== LSG1, Large subunit GTPase 1 homolog, Sus scrofa ==

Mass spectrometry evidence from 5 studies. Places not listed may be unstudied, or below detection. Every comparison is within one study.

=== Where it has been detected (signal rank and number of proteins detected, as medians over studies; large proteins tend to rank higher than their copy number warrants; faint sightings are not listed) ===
- pancreatic ductal organoids — #3200 of 8300 (1 study)
- anterior pituitary cells — #3700 of 6400 (1 study)
- pancreas — #3800 of 6500 (2 studies, 3600 to 4000)
- endometrium — #3500 of 5100 (1 study)